== Blood plasma proteome of Sprague Dawley rats after abundant-protein depletion ==

Sprague Dawley rats received a lethal intravenous dose of aflatoxin B1, a liver toxin from Aspergillus fungi. Plasma was taken before dosing, 90 minutes after, and after four hours of hemoperfusion through either a CytoSorb porous polymer bead adsorber or a control device. All of these conditions are pooled here. Before digestion the most abundant plasma proteins were removed with an immunodepletion resin made against mouse serum, so the depleted proteins rank lower than they would in whole plasma.

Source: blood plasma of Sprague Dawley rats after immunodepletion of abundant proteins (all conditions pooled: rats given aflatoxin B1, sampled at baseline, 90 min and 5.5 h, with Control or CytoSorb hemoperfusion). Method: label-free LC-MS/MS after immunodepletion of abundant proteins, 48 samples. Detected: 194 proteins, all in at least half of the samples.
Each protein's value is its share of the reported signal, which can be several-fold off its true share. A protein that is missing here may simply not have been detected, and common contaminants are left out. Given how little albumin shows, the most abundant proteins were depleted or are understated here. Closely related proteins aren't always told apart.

Rank	Gene	Abundance (%)	Found in
1	Mug5	16	48/48
2	Tf	11	48/48
3	A1m	9.3	48/48
4	C3	9.2	48/48
5	Fga	3.1	48/48
6	Serpina1	3.1	48/48
7	Mug1	3	48/48
8	Hpx	2.7	48/48
9	Apoa1	2.7	48/48
10	Fgb	2.7	48/48
11	Serpina3l	2.6	48/48
12	Ahsg	2.6	48/48
13	Fgg	2.2	48/48
14	Gc	1.6	48/48
15	Cp	1.4	48/48
16	Apoe	1.3	48/48
17	Serpina3k	1.2	48/48
18	Afm	1.2	48/48
19	Plg	1.2	48/48
20	A1i3	1.1	48/48
21	Ttr	1	48/48
22	Apoa4	0.97	48/48
23	Cfh	0.9	48/48
24	Alb	0.87	48/48
25	Fn1	0.84	48/48
26	C4a	0.82	48/48
27	Hp	0.78	40/48
28	Kng1l1	0.76	48/48
29	Fetub	0.75	48/48
30	Hbb	0.73	48/48
31	Hba1	0.73	48/48
32	Ces1c	0.69	48/48
33	Itih4	0.61	48/48
34	Apoh	0.56	48/48
35	Serpinc1	0.56	48/48
36	Inhca	0.55	48/48
37	Cfb	0.54	48/48
38	Itih3	0.43	48/48
39	Hrg	0.41	48/48
40	Gsn	0.37	48/48
41	Crp	0.36	48/48
42	F2	0.33	48/48
43	Kng1	0.3	48/48
44	Serpina3n	0.29	48/48
45	Ambp	0.27	48/48
46	Itih1	0.25	48/48
47	Itih2	0.2	48/48
48	C9	0.2	48/48
49	C5	0.19	48/48
50	Serpina3m	0.18	48/48
51	Cfi	0.17	48/48
52	Apob	0.17	48/48
53	Map1	0.17	48/48
54	Vtn	0.15	48/48
55	LOC297568	0.15	48/48
56	Gpx3	0.14	48/48
57	Klkb1	0.14	48/48
58	Serping1	0.14	48/48
59	Serpina6	0.13	48/48
60	Clu	0.13	48/48
61	Agt	0.13	48/48
62	Serpinf2	0.12	48/48
63	Serpina4	0.11	48/48
64	Igfals	0.092	48/48
65	Hps5	0.087	48/48
66	A0A0G2K7X7	0.081	48/48
67	C8b	0.076	48/48
68	F12	0.076	48/48
69	Cpn2	0.075	48/48
70	C8a	0.074	48/48
71	Pon1	0.069	48/48
72	Actb/Acta1/Actc1/…	0.065	48/48
73	Azgp1	0.065	48/48
74	Apoc1	0.064	48/48
75	Apoc3	0.06	48/48
76	Mug2	0.054	48/48
77	Serpina3c	0.053	47/48
78	Apoa2	0.05	48/48
79	Orm1	0.049	48/48
80	Serpind1	0.047	48/48
81	C8g	0.046	48/48
82	F13b	0.045	48/48
83	P11517	0.045	47/48
84	Serpinf1	0.043	48/48
85	Rbp4	0.042	48/48
86	Cpb2	0.04	48/48
87	Serpina10	0.039	48/48
88	Cfd	0.038	48/48
89	Gpld1	0.036	48/48
90	Cpq	0.035	48/48
91	Cat	0.035	44/48
92	C4bpa	0.032	48/48
93	Cpn1	0.032	48/48
94	Cfp	0.031	48/48
95	F9	0.03	48/48
96	A2m	0.029	48/48
97	Pglyrp2	0.029	48/48
98	C1s	0.029	48/48
99	P02761	0.026	48/48
100	Dnah2	0.026	46/48
101	Apom	0.025	48/48
102	A0A0G2JTW9	0.023	46/48
103	B2m	0.022	47/48
104	F10	0.022	48/48
105	Sdf4	0.02	38/48
106	Atrn	0.02	48/48
107	Hgfac	0.018	48/48
108	F13a1	0.018	48/48
109	C2	0.017	48/48
110	C6	0.016	48/48
111	Selenop	0.016	48/48
112	Apcs	0.016	48/48
113	Igf1	0.016	48/48
114	Egfr	0.015	48/48
115	Ighm	0.014	48/48
116	Il1rap	0.013	48/48
117	Lum	0.013	48/48
118	Vnn3	0.013	48/48
119	C1r	0.013	48/48
120	Ecm1	0.013	48/48
121	Fgl1	0.012	48/48
122	Cfhr1	0.012	48/48
123	A0A0G2JYC4	0.01	48/48
124	Bltp1	0.0099	44/48
125	Albfm1	0.0097	48/48
126	Sod3	0.0089	48/48
127	Masp2	0.0089	48/48
128	Mst1	0.0088	48/48
129	C4	0.0087	48/48
130	Proz	0.0083	48/48
131	Serpina11	0.0082	44/48
132	Apoc2	0.0079	43/48
133	Apon	0.0079	48/48
134	C1qb	0.0077	46/48
135	Apoc4	0.0076	43/48
136	Igfbp3	0.0076	47/48
137	Amy1a	0.0076	48/48
138	Fbln1	0.0076	48/48
139	Mbl1	0.0075	45/48
140	C1qa	0.0073	48/48
141	Lcat	0.007	48/48
142	Pros1	0.0069	48/48
143	Masp1	0.0061	45/48
144	Mbl2	0.006	48/48
145	F11	0.0059	48/48
146	Psap	0.0059	48/48
147	Cfhr2	0.0057	48/48
148	Ca2	0.0056	46/48
149	Ca1	0.0052	46/48
150	Hbb-b1	0.005	35/48
151	Col1a1	0.0047	41/48
152	Fcgbp	0.0045	48/48
153	Btd	0.0043	47/48
154	Grn	0.0041	44/48
155	Proc	0.0038	48/48
156	Cst3	0.0038	38/48
157	Adipoq	0.0032	41/48
158	Hspa5	0.0029	42/48
159	Habp2	0.0027	35/48
160	Ganab	0.0026	42/48
161	Postn	0.0026	43/48
162	Tgfbi	0.0026	47/48
163	Gp1ba	0.0026	42/48
164	Rnase4	0.0025	37/48
165	Prdx2	0.0022	39/48
166	Vwf	0.0019	36/48
167	Xdh	0.0018	45/48
168	Lap3	0.0018	45/48
169	Mgam	0.0017	43/48
170	Ctsa	0.0015	42/48
171	Psma5	0.0015	34/48
172	Fcn1	0.0015	45/48
173	Syngap1	0.0014	27/48
174	Psma1	0.0013	33/48
175	Psmb1	0.0013	31/48
176	Pcsk9	0.0012	44/48
177	Minpp1	0.0012	46/48
178	P01836	0.0011	30/48
179	Psma6	0.00092	24/48
180	Vcl	0.00089	34/48
181	Pi16	0.0008	29/48
182	Ctsb	0.0008	28/48
183	LOC100912012	0.0008	30/48
184	Pepd	0.00075	33/48
185	Psma2	0.00065	36/48
186	Vcam1	0.00065	36/48
187	Icoslg	0.00052	30/48
188	F5	0.00045	24/48
189	Psmb2	0.00034	24/48
190	Ugp2	0.00032	30/48
191	A0A0G2JSV6	0.0003	44/48
192	Igfbp4	0.00026	30/48
193	Slc4a1	0.000051	25/48
194	Ctsc	0.000041	25/48

Liver-secreted proteins lead the list, especially protease inhibitors (murinoglobulins, alpha-1-macroglobulin and several serpin A3 family members) together with complement C3, transferrin and the three fibrinogen chains. Albumin ranks well below its usual place because of the depletion step. The hemoglobin subunits point to some red cell lysis. The 48 samples are repeat draws from fewer rats, each sampled at up to three time points.